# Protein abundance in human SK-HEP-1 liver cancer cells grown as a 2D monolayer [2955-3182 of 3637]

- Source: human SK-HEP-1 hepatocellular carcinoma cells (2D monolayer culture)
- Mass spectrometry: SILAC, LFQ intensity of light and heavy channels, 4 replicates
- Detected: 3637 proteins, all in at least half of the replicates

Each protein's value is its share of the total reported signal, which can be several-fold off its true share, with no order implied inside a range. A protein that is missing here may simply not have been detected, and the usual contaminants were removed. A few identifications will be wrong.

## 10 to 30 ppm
- AAMP
- ABT1
- ACAA2
- ACTR10
- ADD3
- AIDA
- AK4
- AK5
- AKAP13
- ALDH5A1
- ALG1
- ANAPC5
- ANO6
- APBB1IP
- APOBEC3G
- APPL1
- ARFGEF1
- ARL6IP4
- ARL8A
- ARMC6
- ARSA
- ASAP2
- ASPSCR1
- ATP13A1
- ATP6AP2
- ATP6V1F
- BABAM2
- CD74
- CDC42BPB
- CFDP1
- CHAMP1
- CHMP5
- COG3
- COMMD9
- COX15
- CRELD2
- CRYZL1
- CTCF
- CWC27
- DAPK3
- DAXX
- DCTN4
- DDX51
- DENND10/DENND10P1
- DNAJB6
- DNMBP
- DOCK10
- DOHH
- DPY19L1
- DPYD
- EMC8
- ERCC3
- ERCC6L
- ESF1
- EXOC6B
- FBXO38
- FMNL3
- FNDC3B
- FOSL2
- FRYL
- GALNS
- GATAD2A
- GLA
- GTF2E1
- GTF3C4
- GTF3C5
- H2AX
- HABP4
- HACD2
- HAX1
- HBS1L
- HLA-DRB1
- HSPA13
- HSPA2
- HYPK
- INPPL1
- IPO8
- IQGAP3
- ITGA1
- KCTD4
- KIF13B
- KLC4
- KNTC1
- KYAT3
- LMF2
- LNPK
- LRATD2
- LRBA
- LRSAM1
- LSG1
- LUC7L
- LYN
- LZIC
- LZTFL1
- MAD1L1
- MAD2L1
- MAP7D1
- MGAT2
- MICALL1
- MINPP1
- MMAB
- MPDZ
- MRPL18
- MRPL23
- MRPS12
- MSRA
- MSTO1
- MTPAP
- MYEF2
- MYO1D
- MZT2A/MZT2B
- NADK2
- NAT14
- NCOA5
- NELFA
- NELFCD
- NENF
- NIPSNAP3A
- NR2F2/NR2F1
- NRP1
- NSUN4
- NSUN5
- NUDCD3
- NUDT9
- NUP188
- OS9
- P3H3
- PAF1
- PAIP1
- PAM16
- PARN
- PDCL3
- PEX11B
- PHC2
- PLAU
- PLGRKT
- PLSCR1
- PLSCR3
- PNPLA6
- POLE3
- POLR2D
- PPIG
- PPP1R10
- PPP2R5E
- PPP6R1
- PRKD2
- PRKD3
- PRRC2A
- PTK2
- PTPN2
- PTPRF
- PUM1
- PUM2
- PURB
- RAB11FIP5
- RAB27B
- RAB4B
- RABGGTA
- RAVER1
- RBBP9
- RBM22
- RBPMS
- RELCH
- RFC3
- RGS10
- RIGI
- RILPL1
- RIOX1
- RNF20
- RRM2B
- RTF1
- SAP30BP
- SCLY
- SCYL2
- SDC1
- SEC14L2
- SEC16A
- SERPINE2
- SFXN4
- SIL1
- SLC27A1
- SLC35A4
- SLC39A14
- SMN1
- SPATS2
- SPECC1L
- SPOUT1
- SPRYD7
- SREK1
- STAM2
- STRN
- SUN1
- SVIL
- TAB1
- TATDN1
- TBC1D22A
- TBK1
- TCEAL4
- TES
- TGFB2
- THOC5
- TIMM23
- TIMM8A
- TJP2
- TMED5
- TMEM165
- TMEM40
- TMEM87A
- TOM1
- TRAM1
- TRIM21
- TXN2
- TXNDC9
- UBE4A
- UCK2
- UPF2
- UQCC1
- USP4
- UTP11
- VPS45
- WDR33
- YES1
- YIF1B
- YIPF3
- ZBTB8OS
- ZC3H11A
- ZCCHC8
- ZRANB2